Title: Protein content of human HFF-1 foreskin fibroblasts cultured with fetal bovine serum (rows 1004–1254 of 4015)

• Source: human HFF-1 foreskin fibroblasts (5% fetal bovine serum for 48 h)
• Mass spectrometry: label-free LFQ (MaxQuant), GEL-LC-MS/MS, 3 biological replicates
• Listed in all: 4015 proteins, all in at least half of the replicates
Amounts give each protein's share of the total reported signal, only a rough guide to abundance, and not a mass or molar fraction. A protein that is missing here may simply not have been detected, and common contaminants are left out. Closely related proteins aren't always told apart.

1004. LYPLA2 (Acyl-protein thioesterase 2) [O95372] | 0.016%
1005. EIF3D (Eukaryotic translation initiation factor 3 subunit D) [O15371] | 0.016%
1006. ADSS2 (Adenylosuccinate synthetase isozyme 2) [P30520] | 0.016%
1007. USP14 (Ubiquitin carboxyl-terminal hydrolase 14) [P54578] | 0.016%
1008. SKP1 (S-phase kinase-associated protein 1) [P63208] | 0.016%
1009. ILK (Scaffold protein ILK) [Q13418] | 0.015%
1010. CDK1 (Cyclin-dependent kinase 1) [P06493] | 0.015%
1011. CMBL (Carboxymethylenebutenolidase homolog) [Q96DG6] | 0.015%
1012. RDH11 (Retinol dehydrogenase 11) [Q8TC12] | 0.015%
1013. KHDRBS1 (KH domain-containing, RNA-binding, signal transduction-associated protein 1) [Q07666] | 0.015%
1014. SIGMAR1 (Sigma non-opioid intracellular receptor 1) [Q99720] | 0.015%
1015. SURF4 (Surfeit locus protein 4) [O15260] | 0.015%
1016. AIDA (Axin interactor, dorsalization-associated protein) [Q96BJ3] | 0.015%
1017. NSDHL (Sterol-4-alpha-carboxylate 3-dehydrogenase, decarboxylating) [Q15738] | 0.015%
1018. DDX21 (Nucleolar RNA helicase 2) [Q9NR30] | 0.015%
1019. LYPLA1 (Acyl-protein thioesterase 1) [O75608] | 0.015%
1020. SUB1 (Activated RNA polymerase II transcriptional coactivator p15) [P53999] | 0.015%
1021. PTPA (Serine/threonine-protein phosphatase 2A activator) [Q15257] | 0.015%
1022. TRIP10 (Cdc42-interacting protein 4) [Q15642] | 0.015%
1023. DTD1 (D-aminoacyl-tRNA deacylase 1) [Q8TEA8] | 0.015%
1024. TOP2A (DNA topoisomerase 2-alpha) [P11388] | 0.015%
1025. HACD2 (Very-long-chain (3R)-3-hydroxyacyl-CoA dehydratase 2) [Q6Y1H2] | 0.015%
1026. SAR1B (Small COPII coat GTPase SAR1B) [Q9Y6B6] | 0.015%
1027. IDI1 (Isopentenyl-diphosphate Delta-isomerase 1) [Q13907] | 0.015%
1028. RRAS2 (Ras-related protein R-Ras2) [P62070] | 0.015%
1029. SERBP1 (SERPINE1 mRNA-binding protein 1) [Q8NC51] | 0.015%
1030. NAA15 (N-alpha-acetyltransferase 15, NatA auxiliary subunit) [Q9BXJ9] | 0.015%
1031. TUBB2A (Tubulin beta-2A chain) [Q13885] | 0.015%
1032. NDUFS3 (NADH dehydrogenase [ubiquinone] iron-sulfur protein 3, mitochondrial) [O75489] | 0.015%
1033. PCYOX1 (Prenylcysteine oxidase 1) [Q9UHG3] | 0.015%
1034. CTPS1 (CTP synthase 1) [P17812] | 0.015%
1035. DHRS7 (Dehydrogenase/reductase SDR family member 7) [Q9Y394] | 0.015%
1036. MSRA (Mitochondrial peptide methionine sulfoxide reductase) [Q9UJ68] | 0.015%
1037. LTA4H (Leukotriene A-4 hydrolase) [P09960] | 0.015%
1038. ANP32A (Acidic leucine-rich nuclear phosphoprotein 32 family member A) [P39687] | 0.015%
1039. RPL37A (Large ribosomal subunit protein eL43) [P61513] | 0.015%, found in 2 of 3
1040. EGFR (Epidermal growth factor receptor) [P00533] | 0.015%
1041. DERL1 (Derlin-1) [Q9BUN8] | 0.015%
1042. SRI (Sorcin) [P30626] | 0.015%
1043. CSDE1 (Cold shock domain-containing protein E1) [O75534] | 0.015%
1044. UACA (Uveal autoantigen with coiled-coil domains and ankyrin repeats) [Q9BZF9] | 0.015%
1045. LARS1 (Leucine--tRNA ligase, cytoplasmic) [Q9P2J5] | 0.015%
1046. COPS4 (COP9 signalosome complex subunit 4) [Q9BT78] | 0.015%
1047. DSP (Desmoplakin) [P15924] | 0.015%
1048. RAD23B (UV excision repair protein RAD23 homolog B) [P54727] | 0.015%
1049. ACO2 (Aconitate hydratase, mitochondrial) [Q99798] | 0.015%
1050. CBX5 (Chromobox protein homolog 5) [P45973] | 0.015%
1051. PAFAH1B1 (Platelet-activating factor acetylhydrolase IB subunit beta) [P43034] | 0.015%
1052. PRPS1 (Ribose-phosphate pyrophosphokinase 1) [P60891] | 0.015%
1053. UBAP2L (Ubiquitin-associated protein 2-like) [Q14157] | 0.015%
1054. TAX1BP3 (Tax1-binding protein 3) [O14907] | 0.015%, found in 2 of 3
1055. ATP6V0D1 (V-type proton ATPase subunit d 1) [P61421] | 0.015%
1056. SSB (Lupus La protein) [P05455] | 0.015%
1057. RASA1 (Ras GTPase-activating protein 1) [P20936] | 0.014%
1058. P4HA2 (Prolyl 4-hydroxylase subunit alpha-2) [O15460] | 0.014%
1059. KDELR3 (ER lumen protein-retaining receptor 3) [O43731] | 0.014%
1060. SEC24C (Protein transport protein Sec24C) [P53992] | 0.014%
1061. SLC16A3 (Monocarboxylate transporter 4) [O15427] | 0.014%
1062. SFXN3 (Sideroflexin-3) [Q9BWM7] | 0.014%
1063. DNAJB11 (DnaJ homolog subfamily B member 11) [Q9UBS4] | 0.014%
1064. RTCB (RNA-splicing ligase RtcB homolog) [Q9Y3I0] | 0.014%
1065. KARS1 (Lysine--tRNA ligase) [Q15046] | 0.014%
1066. ATP6V1E1 (V-type proton ATPase subunit E 1) [P36543] | 0.014%
1067. CAMK2D (Calcium/calmodulin-dependent protein kinase type II subunit delta) [Q13557] | 0.014%
1068. TMEM14C (Transmembrane protein 14C) [Q9P0S9] | 0.014%, found in 2 of 3
1069. PUF60 (Poly(U)-binding-splicing factor PUF60) [Q9UHX1] | 0.014%
1070. PPP1R12A (Protein phosphatase 1 regulatory subunit 12A) [O14974] | 0.014%
1071. IFIT1 (Antiviral innate immune response effector IFIT1) [P09914] | 0.014%
1072. MCM7 (DNA replication licensing factor MCM7) [P33993] | 0.014%
1073. EDC4 (Enhancer of mRNA-decapping protein 4) [Q6P2E9] | 0.014%
1074. ARF5 (ADP-ribosylation factor 5) [P84085] | 0.014%
1075. AKR1C1 (Aldo-keto reductase family 1 member C1) [Q04828] | 0.014%
1076. VBP1 (Prefoldin subunit 3) [P61758] | 0.014%
1077. CCAR2 (Cell cycle and apoptosis regulator protein 2) [Q8N163] | 0.014%
1078. RND3 (Rho-related GTP-binding protein RhoE) [P61587] | 0.014%
1079. LIMS1 (LIM and senescent cell antigen-like-containing domain protein 1) [P48059] | 0.014%
1080. EMC7 (Endoplasmic reticulum membrane protein complex subunit 7) [Q9NPA0] | 0.014%
1081. IGFBP5 (Insulin-like growth factor-binding protein 5) [P24593] | 0.014%
1082. CYBRD1 (Plasma membrane ascorbate-dependent reductase CYBRD1) [Q53TN4] | 0.014%
1083. COPS5 (COP9 signalosome complex subunit 5) [Q92905] | 0.014%
1084. TP53I3 (Quinone oxidoreductase PIG3) [Q53FA7] | 0.014%
1085. PPP1CC (Serine/threonine-protein phosphatase PP1-gamma catalytic subunit) [P36873] | 0.014%
1086. FAM114A1 (Protein NOXP20) [Q8IWE2] | 0.014%
1087. MAP1B (Microtubule-associated protein 1B) [P46821] | 0.014%
1088. HNRNPUL2 (Heterogeneous nuclear ribonucleoprotein U-like protein 2) [Q1KMD3] | 0.014%
1089. HUWE1 (E3 ubiquitin-protein ligase HUWE1) [Q7Z6Z7] | 0.014%
1090. HEXA (Beta-hexosaminidase subunit alpha) [P06865] | 0.014%
1091. DBI (Acyl-CoA-binding protein) [P07108] | 0.014%, found in 2 of 3
1092. PSMF1 (Proteasome inhibitor PI31 subunit) [Q92530] | 0.014%
1093. MT1M/MT1X/MT1E/… (Metallothionein-1M) [Q8N339] | 0.014%
1094. SF3B2 (Splicing factor 3B subunit 2) [Q13435] | 0.014%
1095. TNC (Tenascin) [P24821] | 0.014%
1096. PLOD1 (Procollagen-lysine,2-oxoglutarate 5-dioxygenase 1) [Q02809] | 0.014%
1097. PABPC4 (Polyadenylate-binding protein 4) [Q13310] | 0.014%
1098. CYB5A (Cytochrome b5) [P00167] | 0.014%
1099. GREM1 (Gremlin-1) [O60565] | 0.014%
1100. ITGA5 (Integrin alpha-5) [P08648] | 0.014%
1101. UFC1 (Ubiquitin-fold modifier-conjugating enzyme 1) [Q9Y3C8] | 0.014%
1102. S100A16 (Protein S100-A16) [Q96FQ6] | 0.014%, found in 2 of 3
1103. PTRH2 (Peptidyl-tRNA hydrolase 2, mitochondrial) [Q9Y3E5] | 0.014%
1104. PAK2 (Serine/threonine-protein kinase PAK 2) [Q13177] | 0.014%
1105. ATPAF2 (ATP synthase mitochondrial F1 complex assembly factor 2) [Q8N5M1] | 0.014%
1106. PITRM1 (Presequence protease, mitochondrial) [Q5JRX3] | 0.014%
1107. C1QBP (Complement component 1 Q subcomponent-binding protein, mitochondrial) [Q07021] | 0.014%
1108. RBBP7 (Histone-binding protein RBBP7) [Q16576] | 0.014%
1109. RAI14 (Ankycorbin) [Q9P0K7] | 0.014%
1110. ADISSP (Adipose-secreted signaling protein) [Q9GZN8] | 0.014%
1111. COX5B (Cytochrome c oxidase subunit 5B, mitochondrial) [P10606] | 0.014%, found in 2 of 3
1112. HGS (Hepatocyte growth factor-regulated tyrosine kinase substrate) [O14964] | 0.014%
1113. SH3GL1 (Endophilin-A2) [Q99961] | 0.014%
1114. PPP1R14B (Protein phosphatase 1 regulatory subunit 14B) [Q96C90] | 0.014%
1115. PITPNB (Phosphatidylinositol transfer protein beta isoform) [P48739] | 0.014%
1116. ATP5F1D (ATP synthase F(1) complex subunit delta, mitochondrial) [P30049] | 0.014%, found in 2 of 3
1117. NPM3 (Nucleoplasmin-3) [O75607] | 0.014%
1118. UBE2D3 (Ubiquitin-conjugating enzyme E2 D3) [P61077] | 0.014%
1119. MAT2B (Methionine adenosyltransferase 2 subunit beta) [Q9NZL9] | 0.014%
1120. PALM2AKAP2 (PALM2-AKAP2 fusion protein) [Q9Y2D5] | 0.013%
1121. U2AF2 (Splicing factor U2AF 65 kDa subunit) [P26368] | 0.013%
1122. FEN1 (Flap endonuclease 1) [P39748] | 0.013%
1123. HM13 (Signal peptide peptidase) [Q8TCT9] | 0.013%
1124. SRP14 (Signal recognition particle 14 kDa protein) [P37108] | 0.013%
1125. AP1G1 (AP-1 complex subunit gamma-1) [O43747] | 0.013%
1126. LAMTOR1 (Ragulator complex protein LAMTOR1) [Q6IAA8] | 0.013%
1127. RRM1 (Ribonucleoside-diphosphate reductase large subunit) [P23921] | 0.013%
1128. ATP5MK (ATP synthase F(0) complex subunit k, mitochondrial) [Q96IX5] | 0.013%, found in 2 of 3
1129. RAB8A (Ras-related protein Rab-8A) [P61006] | 0.013%
1130. NOTCH3 (Neurogenic locus notch homolog protein 3) [Q9UM47] | 0.013%
1131. NCEH1 (Neutral cholesterol ester hydrolase 1) [Q6PIU2] | 0.013%
1132. SUGT1 (Protein SGT1 homolog) [Q9Y2Z0] | 0.013%
1133. CRK (Adapter molecule crk) [P46108] | 0.013%
1134. PXN (Paxillin) [P49023] | 0.013%
1135. PITHD1 (PITH domain-containing protein 1) [Q9GZP4] | 0.013%
1136. UQCRQ (Cytochrome b-c1 complex subunit 8) [O14949] | 0.013%, found in 2 of 3
1137. MBNL1 (Muscleblind-like protein 1) [Q9NR56] | 0.013%
1138. NCKAP1 (Nck-associated protein 1) [Q9Y2A7] | 0.013%
1139. FUBP1 (Far upstream element-binding protein 1) [Q96AE4] | 0.013%
1140. TCIRG1 (V-type proton ATPase 116 kDa subunit a 3) [Q13488] | 0.013%
1141. DYNLRB1/DYNLRB2 (Dynein light chain roadblock-type 1) [Q9NP97] | 0.013%, found in 2 of 3
1142. PGM3 (Phosphoacetylglucosamine mutase) [O95394] | 0.013%
1143. GATD3 (Glutamine amidotransferase-like class 1 domain-containing protein 3, mitochondrial) [P0DPI2] | 0.013%
1144. HDGF (Hepatoma-derived growth factor) [P51858] | 0.013%
1145. SQSTM1 (Sequestosome-1) [Q13501] | 0.013%
1146. DNAJA2 (DnaJ homolog subfamily A member 2) [O60884] | 0.013%
1147. MAD2L1 (Mitotic spindle assembly checkpoint protein MAD2A) [Q13257] | 0.013%
1148. RAC2 (Ras-related C3 botulinum toxin substrate 2) [P15153] | 0.013%
1149. PDCD10 (Programmed cell death protein 10) [Q9BUL8] | 0.013%
1150. TIGAR (Fructose-2,6-bisphosphatase TIGAR) [Q9NQ88] | 0.013%
1151. RAP1GDS1 (Rap1 GTPase-GDP dissociation stimulator 1) [P52306] | 0.013%
1152. POFUT1 (GDP-fucose protein O-fucosyltransferase 1) [Q9H488] | 0.013%
1153. SARNP (SAP domain-containing ribonucleoprotein) [P82979] | 0.013%
1154. MAPK3 (Mitogen-activated protein kinase 3) [P27361] | 0.013%
1155. PSME3 (Proteasome activator complex subunit 3) [P61289] | 0.013%
1156. SRP68 (Signal recognition particle subunit SRP68) [Q9UHB9] | 0.013%
1157. ACTR1B (Beta-centractin) [P42025] | 0.013%
1158. GSPT2 (Eukaryotic peptide chain release factor GTP-binding subunit ERF3B) [Q8IYD1] | 0.013%
1159. SCCPDH (Saccharopine dehydrogenase-like oxidoreductase) [Q8NBX0] | 0.013%
1160. NAPA (Alpha-soluble NSF attachment protein) [P54920] | 0.013%
1161. NAA10 (N-alpha-acetyltransferase 10) [P41227] | 0.013%
1162. SNRPF (Small nuclear ribonucleoprotein F) [P62306] | 0.013%, found in 2 of 3
1163. NDUFS2 (NADH dehydrogenase [ubiquinone] iron-sulfur protein 2, mitochondrial) [O75306] | 0.013%
1164. U2AF1 (Splicing factor U2AF 35 kDa subunit) [Q01081] | 0.013%
1165. SORD (Sorbitol dehydrogenase) [Q00796] | 0.013%
1166. QPRT (Nicotinate-nucleotide pyrophosphorylase [carboxylating]) [Q15274] | 0.013%
1167. TMEM205 (Transmembrane protein 205) [Q6UW68] | 0.013%
1168. CD68 (Macrosialin) [P34810] | 0.013%
1169. TMED5 (Transmembrane emp24 domain-containing protein 5) [Q9Y3A6] | 0.013%
1170. AHCYL1 (S-adenosylhomocysteine hydrolase-like protein 1) [O43865] | 0.013%
1171. RAP1A (Ras-related protein Rap-1A) [P62834] | 0.013%
1172. SPTAN1 (Spectrin alpha chain, non-erythrocytic 1) [Q13813] | 0.013%
1173. SCAMP2 (Secretory carrier-associated membrane protein 2) [O15127] | 0.013%
1174. SH3BGRL (Adapter SH3BGRL) [O75368] | 0.013%, found in 2 of 3
1175. S100A13 (Protein S100-A13) [Q99584] | 0.013%, found in 2 of 3
1176. VPS26A (Vacuolar protein sorting-associated protein 26A) [O75436] | 0.013%
1177. YIF1A (Protein YIF1A) [O95070] | 0.013%
1178. LSM12 (Protein LSM12) [Q3MHD2] | 0.013%
1179. BLVRA (Biliverdin reductase A) [P53004] | 0.013%
1180. PYCR2 (Pyrroline-5-carboxylate reductase 2) [Q96C36] | 0.013%
1181. RPS27L (Ribosomal protein eS27-like) [Q71UM5] | 0.013%, found in 2 of 3
1182. GPX7 (Glutathione peroxidase 7) [Q96SL4] | 0.013%
1183. DPM1 (Dolichol-phosphate mannosyltransferase subunit 1) [O60762] | 0.013%
1184. SF3B1 (Splicing factor 3B subunit 1) [O75533] | 0.013%
1185. INF2 (Inverted formin-2) [Q27J81] | 0.013%
1186. GRSF1 (G-rich sequence factor 1) [Q12849] | 0.013%
1187. AIMP2 (Aminoacyl tRNA synthase complex-interacting multifunctional protein 2) [Q13155] | 0.013%
1188. NDUFA4 (Cytochrome c oxidase subunit NDUFA4) [O00483] | 0.013%, found in 2 of 3
1189. BAG6 (Large proline-rich protein BAG6) [P46379] | 0.012%
1190. EEF1E1 (Eukaryotic translation elongation factor 1 epsilon-1) [O43324] | 0.012%
1191. MCM2 (DNA replication licensing factor MCM2) [P49736] | 0.012%
1192. FKBP4 (Peptidyl-prolyl cis-trans isomerase FKBP4) [Q02790] | 0.012%
1193. TIMP1 (Metalloproteinase inhibitor 1) [P01033] | 0.012%
1194. PPP1R18 (Phostensin) [Q6NYC8] | 0.012%
1195. DIAPH1 (Protein diaphanous homolog 1) [O60610] | 0.012%
1196. VAMP7 (Vesicle-associated membrane protein 7) [P51809] | 0.012%
1197. ALDH7A1 (Alpha-aminoadipic semialdehyde dehydrogenase) [P49419] | 0.012%
1198. METAP2 (Methionine aminopeptidase 2) [P50579] | 0.012%
1199. SNRPA1 (U2 small nuclear ribonucleoprotein A') [P09661] | 0.012%
1200. NAP1L4 (Nucleosome assembly protein 1-like 4) [Q99733] | 0.012%
1201. PSPH (Phosphoserine phosphatase) [P78330] | 0.012%
1202. GCLM (Glutamate--cysteine ligase regulatory subunit) [P48507] | 0.012%
1203. YIPF5 (Protein YIPF5) [Q969M3] | 0.012%
1204. NDUFA6 (NADH dehydrogenase [ubiquinone] 1 alpha subcomplex subunit 6) [P56556] | 0.012%, found in 2 of 3
1205. KRT18 (Keratin, type I cytoskeletal 18) [P05783] | 0.012%
1206. PRKACA (cAMP-dependent protein kinase catalytic subunit alpha) [P17612] | 0.012%
1207. BUB3 (Mitotic checkpoint protein BUB3) [O43684] | 0.012%
1208. POLR2B (DNA-directed RNA polymerase II subunit RPB2) [P30876] | 0.012%
1209. JPT2 (Jupiter microtubule associated homolog 2) [Q9H910] | 0.012%
1210. CDK4 (Cyclin-dependent kinase 4) [P11802] | 0.012%
1211. IGF2BP3 (Insulin-like growth factor 2 mRNA-binding protein 3) [O00425] | 0.012%
1212. FAP (Prolyl endopeptidase FAP) [Q12884] | 0.012%
1213. RBBP4 (Histone-binding protein RBBP4) [Q09028] | 0.012%
1214. DPP3 (Dipeptidyl peptidase 3) [Q9NY33] | 0.012%
1215. TRA2B (Transformer-2 protein homolog beta) [P62995] | 0.012%
1216. ATP5PD (ATP synthase peripheral stalk subunit d, mitochondrial) [O75947] | 0.012%
1217. COLGALT1 (Procollagen galactosyltransferase 1) [Q8NBJ5] | 0.012%
1218. PSMB8 (Proteasome subunit beta type-8) [P28062] | 0.012%
1219. RHEB (GTP-binding protein Rheb) [Q15382] | 0.012%
1220. NOP58 (Nucleolar protein 58) [Q9Y2X3] | 0.012%
1221. CAPG (Macrophage-capping protein) [P40121] | 0.012%
1222. BCAP29 (B-cell receptor-associated protein 29) [Q9UHQ4] | 0.012%
1223. HNRNPR (Heterogeneous nuclear ribonucleoprotein R) [O43390] | 0.012%
1224. GDI1 (Rab GDP dissociation inhibitor alpha) [P31150] | 0.012%
1225. SRSF10 (Serine/arginine-rich splicing factor 10) [O75494] | 0.012%
1226. CD99 (CD99 antigen) [P14209] | 0.012%
1227. CSNK2B (Casein kinase II subunit beta) [P67870] | 0.012%
1228. ATP5ME (ATP synthase F(0) complex subunit e, mitochondrial) [P56385] | 0.012%, found in 2 of 3
1229. PTK7 (Inactive tyrosine-protein kinase 7) [Q13308] | 0.012%
1230. GUK1 (Guanylate kinase) [Q16774] | 0.012%
1231. DYNC1I2 (Cytoplasmic dynein 1 intermediate chain 2) [Q13409] | 0.012%
1232. GPX1 (Glutathione peroxidase 1) [P07203] | 0.012%
1233. EDF1 (Endothelial differentiation-related factor 1) [O60869] | 0.012%
1234. ADRM1 (Proteasomal ubiquitin receptor ADRM1) [Q16186] | 0.012%
1235. MAP2K1 (Dual specificity mitogen-activated protein kinase kinase 1) [Q02750] | 0.012%
1236. TOMM34 (Mitochondrial import receptor subunit TOM34) [Q15785] | 0.012%
1237. COPS3 (COP9 signalosome complex subunit 3) [Q9UNS2] | 0.012%
1238. GPC1 (Glypican-1) [P35052] | 0.012%
1239. NCSTN (Nicastrin) [Q92542] | 0.012%
1240. PARP1 (Poly [ADP-ribose] polymerase 1) [P09874] | 0.012%
1241. VPS28 (Vacuolar protein sorting-associated protein 28 homolog) [Q9UK41] | 0.012%
1242. UFD1 (Ubiquitin recognition factor in ER-associated degradation protein 1) [Q92890] | 0.012%
1243. SNX12 (Sorting nexin-12) [Q9UMY4] | 0.012%
1244. MYBBP1A (Myb-binding protein 1A) [Q9BQG0] | 0.012%
1245. GRB2 (Growth factor receptor-bound protein 2) [P62993] | 0.012%
1246. NDUFB3 (NADH dehydrogenase [ubiquinone] 1 beta subcomplex subunit 3) [O43676] | 0.012%, found in 2 of 3
1247. ACOT13 (Acyl-coenzyme A thioesterase 13) [Q9NPJ3] | 0.012%, found in 2 of 3
1248. COPZ2 (Coatomer subunit zeta-2) [Q9P299] | 0.012%
1249. MCM6 (DNA replication licensing factor MCM6) [Q14566] | 0.012%
1250. ALDH18A1 (Delta-1-pyrroline-5-carboxylate synthase) [P54886] | 0.012%
1251. HIBADH (3-hydroxyisobutyrate dehydrogenase, mitochondrial) [P31937] | 0.012%
1252. RAB35 (Ras-related protein Rab-35) [Q15286] | 0.012%
1253. GCN1 (Stalled ribosome sensor GCN1) [Q92616] | 0.012%
1254. TMX3 (Protein disulfide-isomerase TMX3) [Q96JJ7] | 0.012%